Arabidopsis thaliana Protein transport protein SEC23 F (SEC23F)

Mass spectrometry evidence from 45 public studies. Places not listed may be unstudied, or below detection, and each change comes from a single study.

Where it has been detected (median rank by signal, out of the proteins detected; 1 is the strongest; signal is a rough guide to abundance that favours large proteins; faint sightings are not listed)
seed  no. 1000 of 7800 (1 study)
cell suspension culture  no. 830 of 4800 (1 study)
leaf epidermis (Arabidopsis thaliana with Fusarium graminearum)  no. 830 of 3600 (1 study)
root  no. 1200 of 5700 (6 studies, 520 to 1800)
whole plant  no. 1300 of 4500 (4 studies, 1000 to 2200)
cultured cells  no. 1200 of 3500 (3 studies, 850 to 1700)
leaf epidermis  no. 1400 of 3700 (1 study)
dry seed  no. 1300 of 2800 (1 study)
leaf  no. 1300 of 2700 (6 studies, 920 to 1800)
seedling  no. 1800 of 4300 (15 studies, middle half 1500 to 1900)
shoot  no. 2100 of 4400 (5 studies, 910 to 2100)
rosette  no. 2600 of 3800 (3 studies, 1100 to 3200)

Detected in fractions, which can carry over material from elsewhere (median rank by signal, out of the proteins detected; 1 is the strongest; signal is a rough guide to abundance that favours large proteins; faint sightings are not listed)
cultured cells, clathrin-coated vesicles  no. 790 of 3400 (1 study)
cell suspension culture, soluble fraction  no. 1100 of 6000 (1 study)

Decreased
Arabidopsis thaliana Col-0 plants; carbon starvation vs control with carbon: 2× (n=4)
Arabidopsis thaliana plants; carbon starvation vs control with carbon, in atg8 nine-gene mutant: 1.6× (n=4)

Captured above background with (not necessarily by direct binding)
streptavidin pull-downs from roots of Arabidopsis thaliana seedlings fed biotin; CASP1-TurboID vs plasma membrane TurboID (SYP122): 5.5× (n=3)
streptavidin pull-downs of biotinylated proteins from 4-day-old Arabidopsis thaliana seedlings; PNET1-TurboID pull-down vs wild type: quantified only in PNET1-TurboID (n=2)

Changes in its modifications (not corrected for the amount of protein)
K37 ubiquitination (K-ε-GG) (Q8VXX0): 10-day-old Arabidopsis thaliana seedlings; dexamethasone (10 µM, 6 h, VND7 induction) vs mock, in VND7-VP16-GR line: 2.1× lower (n=4)